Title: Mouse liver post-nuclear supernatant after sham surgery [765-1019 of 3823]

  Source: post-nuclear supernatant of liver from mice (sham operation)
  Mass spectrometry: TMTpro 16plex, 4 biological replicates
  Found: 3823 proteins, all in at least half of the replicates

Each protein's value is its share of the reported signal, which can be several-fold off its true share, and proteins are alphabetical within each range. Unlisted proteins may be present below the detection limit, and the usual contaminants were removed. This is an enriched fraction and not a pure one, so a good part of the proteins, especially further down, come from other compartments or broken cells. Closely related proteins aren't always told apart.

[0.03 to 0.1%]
  Deptor DEP domain-containing mTOR-interacting protein	usual location: lysosome
  Eif3g Eukaryotic translation initiation factor 3 subunit G	usual location: cytoplasm and nucleus
  Eif3h Eukaryotic translation initiation factor 3 subunit H	usual location: cytoplasm
  Erlin2 Erlin-2	usual location: endoplasmic reticulum
  Fbl rRNA 2'-O-methyltransferase fibrillarin	usual location: nucleus and nucleolus
  Lrrfip1 Leucine-rich repeat flightless-interacting protein 1	usual location: nucleus and cytoplasm
  Ppp1r7 Protein phosphatase 1 regulatory subunit 7	usual location: nucleus
  Sepsecs O-phosphoseryl-tRNA(Sec) selenium transferase	usual location: cytoplasm
  Ttc36 Tetratricopeptide repeat protein 36

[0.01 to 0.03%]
  Aarsd1 Alanyl-tRNA editing protein Aarsd1	usual location: cytoplasm
  Abca6 ATP-binding cassette sub-family A member 6	usual location: Golgi
  Acad11 Acyl-CoA dehydrogenase family member 11	usual location: peroxisome and mitochondrion
  Acads Short-chain specific acyl-CoA dehydrogenase, mitochondrial	usual location: mitochondrion
  Acot7 Cytosolic acyl coenzyme A thioester hydrolase	usual location: cytoplasm and cytosol
  Actn1 Alpha-actinin-1	usual location: cytoplasm and cytoskeleton
  Acy1 Aminoacylase-1	usual location: cytoplasm
  Acy3 N-acyl-aromatic-L-amino acid amidohydrolase (carboxylate-forming)	usual location: apical cell membrane and cytoplasm
  Adrm1 Proteasomal ubiquitin receptor ADRM1	usual location: cytoplasm and nucleus
  Adss2 Adenylosuccinate synthetase isozyme 2	usual location: cytoplasm and mitochondrion
  Afmid Kynurenine formamidase	usual location: cytoplasm and cytosol
  Ahsg Alpha-2-HS-glycoprotein	usual location: secreted
  Aldoc Fructose-bisphosphate aldolase C
  Amacr Alpha-methylacyl-CoA racemase	usual location: peroxisome and mitochondrion
  Apex1 DNA repair nuclease/redox regulator APEX1	usual location: nucleus and nucleolus
  Api5 Apoptosis inhibitor 5	usual location: nucleus and cytoplasm
  Appl1 DCC-interacting protein 13-alpha	usual location: early endosome membrane and nucleus
  Arglu1 Arginine and glutamate-rich protein 1	usual location: nucleus and chromosome
  Arhgdib Rho GDP-dissociation inhibitor 2	usual location: cytoplasm and cytosol
  Arpc1b Actin-related protein 2/3 complex subunit 1B	usual location: cytoplasm and cytoskeleton
  Aspg 60 kDa lysophospholipase
  Atg3 Ubiquitin-like-conjugating enzyme ATG3	usual location: cytoplasm
  Atl2 Atlastin-2	usual location: endoplasmic reticulum
  Atp6v1e1 V-type proton ATPase subunit E 1	usual location: apical cell membrane and cytoplasmic vesicle
  Atxn2 Ataxin-2	usual location: cytoplasm
  Bag3 BAG family molecular chaperone regulator 3	usual location: nucleus and cytoplasm
  Bin1 Myc box-dependent-interacting protein 1	usual location: nucleus and cytoplasm
  Bphl Serine hydrolase BPHL	usual location: mitochondrion
  Bpnt1 3'(2'),5'-bisphosphate nucleotidase 1
  Cad Multifunctional protein CAD	usual location: cytoplasm and nucleus
  Capza2 F-actin-capping protein subunit alpha-2
  Ccar1 Cell division cycle and apoptosis regulator protein 1	usual location: cytoplasm and perinuclear region
  Ccdc47 PAT complex subunit CCDC47	usual location: endoplasmic reticulum and rough endoplasmic reticulum membrane
  Ccdc93 Coiled-coil domain-containing protein 93	usual location: early endosome
  Cd2ap CD2-associated protein	usual location: cytoplasm and cytoskeleton
  Cdc5l Cell division cycle 5-like protein	usual location: nucleus and cytoplasm
  Cfi Complement factor I	usual location: secreted and extracellular space
  Chmp2a Charged multivesicular body protein 2a	usual location: late endosome membrane and cytoplasm
  Clu Clusterin	usual location: secreted and nucleus
  Cnbp CCHC-type zinc finger nucleic acid binding protein	usual location: nucleus and cytoplasm
  Cnn3 Calponin-3
  Cnot1 CCR4-NOT transcription complex subunit 1	usual location: cytoplasm and p-body
  Coasy Bifunctional coenzyme A synthase	usual location: cytoplasm and mitochondrion
  Cops3 COP9 signalosome complex subunit 3	usual location: cytoplasm and nucleus
  Cops4 COP9 signalosome complex subunit 4	usual location: cytoplasm and nucleus
  Coro7 Coronin-7	usual location: Golgi and cytoplasmic vesicle
  Ctnna1 Catenin alpha-1	usual location: cytoplasm and cytoskeleton
  Cul1 Cullin-1
  Cul2 Cullin-2	usual location: nucleus
  Cyp2c23 Cytochrome P450 2C44	usual location: endoplasmic reticulum and microsome membrane
  Cyp2c70 Cytochrome P450 2C70	usual location: endoplasmic reticulum and microsome membrane
  Cyp2d10 Cytochrome P450 2D10	usual location: endoplasmic reticulum and microsome membrane
  Cyp2d22 Cytochrome P450
  Cyp2d9 Cytochrome P450 2D9	usual location: endoplasmic reticulum and microsome membrane
  Cyp4f14 Leukotriene-B4 omega-hydroxylase 3	usual location: endoplasmic reticulum and microsome membrane
  Cyp4v2 Cytochrome P450 4V2	usual location: endoplasmic reticulum
  Cyp8b1 7-alpha-hydroxycholest-4-en-3-one 12-alpha-hydroxylase	usual location: endoplasmic reticulum and microsome membrane
  Dbi Acyl-CoA-binding protein	usual location: endoplasmic reticulum and Golgi
  Dbnl Drebrin-like protein	usual location: cytoplasm and cytoskeleton
  Dctn2 Dynactin subunit 2	usual location: cytoplasm and cytoskeleton
  Ddc Aromatic-L-amino-acid decarboxylase
  Ddost Dolichyl-diphosphooligosaccharide--protein glycosyltransferase 48 kDa subunit	usual location: endoplasmic reticulum
  Ddx39b Spliceosome RNA helicase Ddx39b	usual location: nucleus and cytoplasm
  Ddx6 Probable ATP-dependent RNA helicase DDX6	usual location: cytoplasm and p-body
  Dera Deoxyribose-phosphate aldolase	usual location: cytoplasm and cytoplasmic granule
  Dhrs1 Dehydrogenase/reductase SDR family member 1	usual location: endoplasmic reticulum
  Dhx29 ATP-dependent RNA helicase DHX29	usual location: cytoplasm
  Dnaja2 DnaJ homolog subfamily A member 2	usual location: membrane
  Dnajc7 DnaJ homolog subfamily C member 7	usual location: cytoplasm and nucleus
  Dnajc8 DnaJ homolog subfamily C member 8	usual location: nucleus
  Dpp7 Dipeptidyl peptidase 2	usual location: lysosome and cytoplasmic vesicle
  Efhd2 EF-hand domain-containing protein D2	usual location: membrane raft
  Efl1 Elongation factor-like GTPase 1
  Eftud2 116 kDa U5 small nuclear ribonucleoprotein component	usual location: nucleus
  Eif1ax Eukaryotic translation initiation factor 1A, X-chromosomal	usual location: cytoplasm
  Eif3e Eukaryotic translation initiation factor 3 subunit E	usual location: cytoplasm and nucleus
  Eif3i Eukaryotic translation initiation factor 3 subunit I	usual location: cytoplasm
  Eif3j1 Eukaryotic translation initiation factor 3 subunit J-A	usual location: cytoplasm
  Eif3l Eukaryotic translation initiation factor 3 subunit L	usual location: cytoplasm
  Elovl2 Very long chain fatty acid elongase 2	usual location: endoplasmic reticulum
  Entpd5 Ectonucleoside triphosphate diphosphohydrolase 5	usual location: endoplasmic reticulum and secreted
  Eps8l2 Epidermal growth factor receptor kinase substrate 8-like protein 2	usual location: cytoplasm and cell projection
  Erc1 ELKS/Rab6-interacting/CAST family member 1	usual location: cytoplasm and cytoskeleton
  Fabp2 Fatty acid-binding protein, intestinal	usual location: cytoplasm
  Fabp5 Fatty acid-binding protein 5	usual location: cytoplasm and nucleus
  Fkbp15 FK506-binding protein 15	usual location: cytoplasm and cell projection
  Fxr1 RNA-binding protein FXR1	usual location: cytoplasm and cytoplasmic ribonucleoprotein granule
  G6pdx Glucose-6-phosphate 1-dehydrogenase X	usual location: cytoplasm and cytosol
  Gale UDP-glucose 4-epimerase
  Gck Hexokinase-4	usual location: cytoplasm and nucleus
  Gclm Glutamate--cysteine ligase regulatory subunit
  Glod4 Glyoxalase domain-containing protein 4	usual location: mitochondrion
  Glrx3 Glutaredoxin-3	usual location: cytoplasm and cytosol
  Gps1 COP9 signalosome complex subunit 1	usual location: cytoplasm and nucleus
  H1-5 Histone H1.5	usual location: nucleus and chromosome
  Habp4 Intracellular hyaluronan-binding protein 4	usual location: nucleus and cytoplasm
  Hadhb Trifunctional enzyme subunit beta, mitochondrial	usual location: mitochondrion and endoplasmic reticulum
  Hcfc1 Host cell factor 1	usual location: nucleus and cytoplasm
  Hectd1 E3 ubiquitin-protein ligase HECTD1
  Hint1 Adenosine 5'-monophosphoramidase HINT1	usual location: cytoplasm and nucleus
  Hmbs Porphobilinogen deaminase	usual location: cytoplasm and cytosol
  Hmgn2 Non-histone chromosomal protein HMG-17	usual location: nucleus and cytoplasm
  Hnmt Histamine N-methyltransferase	usual location: cytoplasm
  Hook3 Protein Hook homolog 3	usual location: cytoplasm and cytoskeleton
  Hsd17b12 Very-long-chain 3-oxoacyl-CoA reductase	usual location: endoplasmic reticulum
  Hsd17b2 Estradiol 17-beta-dehydrogenase 2	usual location: endoplasmic reticulum
  Hsd3b3 3 beta-hydroxysteroid dehydrogenase/Delta 5-->4-isomerase type 3	usual location: endoplasmic reticulum and mitochondrion
  Hspe1 10 kDa heat shock protein, mitochondrial	usual location: mitochondrion
  Igkc Immunoglobulin kappa constant
  Ilf3 Interleukin enhancer-binding factor 3	usual location: nucleus and nucleolus
  Impa1 Inositol monophosphatase 1	usual location: cytoplasm
  Ivd Isovaleryl-CoA dehydrogenase, mitochondrial	usual location: mitochondrion
  Khdrbs1 KH domain-containing, RNA-binding, signal transduction-associated protein 1	usual location: nucleus and cytoplasm
  Klkb1 Plasma kallikrein	usual location: secreted
  Kpnb1 Importin subunit beta-1	usual location: cytoplasm and nucleus
  Kyat1 Kynurenine--oxoglutarate transaminase 1	usual location: cytoplasm and cytosol
  Lpp Lipoma-preferred partner homolog	usual location: nucleus and cytoplasm
  Lrrc47 Leucine-rich repeat-containing protein 47
  Luc7l2 Putative RNA-binding protein Luc7-like 2	usual location: nucleus and nucleoplasm
  M6pr Cation-dependent mannose-6-phosphate receptor	usual location: lysosome
  Man2b1 Lysosomal alpha-mannosidase	usual location: lysosome
  Map2k1 Dual specificity mitogen-activated protein kinase kinase 1	usual location: cytoplasm and cytoskeleton
  Mov10 Putative helicase MOV-10	usual location: cytoplasm and p-body
  Mta2 Metastasis-associated protein MTA2	usual location: nucleus
  Mtap S-methyl-5'-thioadenosine phosphorylase	usual location: cytoplasm and nucleus
  Myh10 Myosin-10	usual location: cell projection and lamellipodium
  Myo1c Unconventional myosin-Ic	usual location: cytoplasm and nucleus
  Naa15 N-alpha-acetyltransferase 15, NatA auxiliary subunit	usual location: cytoplasm and nucleus
  Nap1l1 Nucleosome assembly protein 1-like 1	usual location: nucleus and cytoplasm
  Nedd4 E3 ubiquitin-protein ligase NEDD4	usual location: cytoplasm and nucleus
  Nop56 Nucleolar protein 56	usual location: nucleus and nucleolus
  Nploc4 Nuclear protein localization protein 4 homolog	usual location: cytoplasm and cytosol
  Nub1 NEDD8 ultimate buster 1	usual location: nucleus
  Nucks1 Nuclear ubiquitous casein and cyclin-dependent kinase substrate 1	usual location: nucleus and chromosome
  Osbp Oxysterol-binding protein 1	usual location: cytoplasm and cytosol
  Oxsr1 Serine/threonine-protein kinase OSR1	usual location: cytoplasm
  Pafah1b1 Platelet-activating factor acetylhydrolase IB subunit beta	usual location: cytoplasm and cytoskeleton
  Palld Palladin	usual location: cytoplasm and cytoskeleton
  Pals2 Protein PALS2	usual location: membrane
  Pcca Propionyl-CoA carboxylase alpha chain, mitochondrial	usual location: mitochondrion
  Pdlim1 PDZ and LIM domain protein 1	usual location: cytoplasm and cytoskeleton
  Pfkfb1 6-phosphofructo-2-kinase/fructose-2,6-bisphosphatase 1
  Pgm3 Phosphoacetylglucosamine mutase
  Phyh Phytanoyl-CoA dioxygenase, peroxisomal	usual location: peroxisome
  Pigr Polymeric immunoglobulin receptor	usual location: cell membrane and secreted
  Pik3r1 Phosphatidylinositol 3-kinase regulatory subunit alpha
  Pipox Peroxisomal sarcosine oxidase	usual location: peroxisome
  Pitpnb Phosphatidylinositol transfer protein beta isoform	usual location: Golgi and endoplasmic reticulum
  Plaa Phospholipase A-2-activating protein	usual location: nucleus and cytoplasm
  Plin3 Perilipin-3	usual location: lipid droplet and endosome membrane
  Pnn Pinin	usual location: nucleus and cell junction
  Ppm1g Protein phosphatase 1G	usual location: nucleus and membrane
  Ppp2r1a Serine/threonine-protein phosphatase 2A 65 kDa regulatory subunit A alpha isoform	usual location: cytoplasm and nucleus
  Ppp5c Serine/threonine-protein phosphatase 5	usual location: nucleus and cytoplasm
  Prep Prolyl endopeptidase	usual location: cytoplasm
  Prkar1a cAMP-dependent protein kinase type I-alpha regulatory subunit	usual location: cell membrane
  Prpf19 Pre-mRNA-processing factor 19	usual location: nucleus and nucleoplasm
  Psma5 Proteasome subunit alpha type-5	usual location: cytoplasm and nucleus
  Psmb1 Proteasome subunit beta type-1	usual location: cytoplasm and nucleus
  Psmb2 Proteasome subunit beta type-2	usual location: cytoplasm and nucleus
  Psmb4 Proteasome subunit beta type-4	usual location: cytoplasm and nucleus
  Psmb5 Proteasome subunit beta type-5	usual location: cytoplasm and nucleus
  Psmb6 Proteasome subunit beta type-6	usual location: cytoplasm and nucleus
  Psmd13 26S proteasome non-ATPase regulatory subunit 13
  Psmd14 26S proteasome non-ATPase regulatory subunit 14
  Psmd6 26S proteasome non-ATPase regulatory subunit 6
  Psmd9 26S proteasome non-ATPase regulatory subunit 9
  Psme1 Proteasome activator complex subunit 1
  Psme2 Proteasome activator complex subunit 2
  Pter N-acetyltaurine hydrolase	usual location: cytoplasm and cytosol
  Ptpn6 Tyrosine-protein phosphatase non-receptor type 6	usual location: cytoplasm and nucleus
  Purb Transcriptional regulator protein Pur-beta	usual location: nucleus
  Rab14 Ras-related protein Rab-14	usual location: recycling endosome and early endosome membrane
  Rad23b UV excision repair protein RAD23 homolog B	usual location: nucleus and cytoplasm
  Rai14 Ankycorbin	usual location: cytoplasm and cytoskeleton
  Raly RNA-binding protein Raly	usual location: nucleus
  Ranbp1 Ran-specific GTPase-activating protein
  Rap1a Ras-related protein Rap-1A	usual location: cell membrane and cell junction
  Rbm14 RNA-binding protein 14	usual location: nucleus and nucleolus
  Rnpep Aminopeptidase B	usual location: secreted
  Rpl22 Large ribosomal subunit protein eL22	usual location: cytoplasm
  Rpl27a Large ribosomal subunit protein uL15	usual location: cytoplasm
  Rpl36a Large ribosomal subunit protein eL42	usual location: cytoplasm
  Rpl37 Large ribosomal subunit protein eL37	usual location: cytoplasm
  Rpl37a Large ribosomal subunit protein eL43	usual location: cytoplasm
  Rpl38 Large ribosomal subunit protein eL38	usual location: cytoplasm
  Rps14 Small ribosomal subunit protein uS11	usual location: cytoplasm and nucleus
  Rps20 Small ribosomal subunit protein uS10	usual location: cytoplasm
  Rps23 Small ribosomal subunit protein uS12	usual location: cytoplasm and cytosol
  Rps26 Small ribosomal subunit protein eS26	usual location: cytoplasm and cytosol
  Rps28 Small ribosomal subunit protein eS28	usual location: cytoplasm and cytosol
  Rpsa Small ribosomal subunit protein uS2	usual location: cell membrane and cytoplasm
  Sar1b Small COPII coat GTPase SAR1B	usual location: endoplasmic reticulum and Golgi
  Sarnp SAP domain-containing ribonucleoprotein	usual location: nucleus
  Sbds Ribosome maturation protein SBDS	usual location: cytoplasm and nucleus
  Scrn2 Secernin-2
  Sec16a Protein transport protein Sec16A	usual location: endoplasmic reticulum and Golgi
  Sec23ip SEC23-interacting protein	usual location: cytoplasmic vesicle and copii-coated vesicle membrane
  Sec24a Protein transport protein Sec24A	usual location: cytoplasmic vesicle and copii-coated vesicle membrane
  Sec24d Sec24-related gene family, member D (S. cerevisiae)
  Shmt2 Serine hydroxymethyltransferase, mitochondrial	usual location: mitochondrion and cytoplasm
  Siae Sialate O-acetylesterase	usual location: lysosome and cytoplasm
  Slk STE20-like serine/threonine-protein kinase	usual location: cytoplasm
  Smc3 Structural maintenance of chromosomes protein 3	usual location: nucleus and chromosome
  Snrnp200 U5 small nuclear ribonucleoprotein 200 kDa helicase	usual location: nucleus
  Snrpa1 U2 small nuclear ribonucleoprotein A'	usual location: nucleus
  Snx3 Sorting nexin-3	usual location: early endosome and cytoplasmic vesicle
  Sod1 Superoxide dismutase [Cu-Zn]	usual location: cytoplasm and nucleus
  Sorbs2 Sorbin and SH3 domain-containing protein 2	usual location: cytoplasm and perinuclear region
  Srsf4 Serine/arginine-rich splicing factor 4	usual location: nucleus
  Srsf5 Serine/arginine-rich splicing factor 5	usual location: nucleus
  Srsf6 Serine/arginine-rich splicing factor 6	usual location: nucleus
  Ssr3 Translocon-associated protein subunit gamma	usual location: endoplasmic reticulum
  Stat1 Signal transducer and activator of transcription 1	usual location: cytoplasm and nucleus
  Stat3 Signal transducer and activator of transcription 3	usual location: cytoplasm and nucleus
  Stau1 Double-stranded RNA-binding protein Staufen homolog 1	usual location: cytoplasm and rough endoplasmic reticulum
  Stbd1 Starch-binding domain-containing protein 1	usual location: preautophagosomal structure membrane and endoplasmic reticulum
  Stt3a Dolichyl-diphosphooligosaccharide--protein glycosyltransferase subunit STT3A	usual location: endoplasmic reticulum
  Suclg2 Succinate--CoA ligase [GDP-forming] subunit beta, mitochondrial	usual location: mitochondrion
  Tat Tyrosine aminotransferase
  Tcerg1 Transcription elongation regulator 1	usual location: nucleus
  Tdo2 Tryptophan 2,3-dioxygenase
  Thop1 Thimet oligopeptidase	usual location: cytoplasm
  Tmed4 Transmembrane emp24 domain-containing protein 4	usual location: endoplasmic reticulum
  Tnks1bp1 182 kDa tankyrase-1-binding protein	usual location: nucleus and cytoplasm
  Top2b DNA topoisomerase 2-beta	usual location: nucleus and nucleolus
  Tpm1 Tropomyosin alpha-1 chain	usual location: cytoplasm and cytoskeleton
  Tpt1 Translationally-controlled tumor protein	usual location: cytoplasm
  Trappc8 Trafficking protein particle complex 8
  Tst Thiosulfate sulfurtransferase	usual location: mitochondrion
  Tufm Elongation factor Tu, mitochondrial	usual location: mitochondrion
  Txnl1 Thioredoxin-like protein 1	usual location: cytoplasm and nucleus
  Uba2 SUMO-activating enzyme subunit 2	usual location: cytoplasm and nucleus
  Ubxn1 UBX domain-containing protein 1	usual location: cytoplasm
  Ufl1 E3 UFM1-protein ligase 1	usual location: endoplasmic reticulum and cytoplasm
  Ugt2b17 UDP-glucuronosyltransferase 2B17	usual location: endoplasmic reticulum
  Ugt2b36 UDP-glucuronosyltransferase
  Urad 2-oxo-4-hydroxy-4-carboxy-5-ureidoimidazoline decarboxylase	usual location: peroxisome
  Usp9x Ubiquitin carboxyl-terminal hydrolase 9X	usual location: cytoplasm and cytosol
  Utrn Utrophin
  Vapa Vesicle-associated membrane protein-associated protein A	usual location: endoplasmic reticulum and cell membrane
  Wars1 Tryptophan--tRNA ligase, cytoplasmic	usual location: cytoplasm
  Xpnpep1 Xaa-Pro aminopeptidase 1	usual location: cytoplasm and cytosol
  Xrn2 5'-3' exoribonuclease 2	usual location: nucleus and nucleolus
  Zc3h15 Zinc finger CCCH domain-containing protein 15	usual location: cytoplasm and nucleus
  Zc3hav1 Zinc finger CCCH-type antiviral protein 1	usual location: cytoplasm and nucleus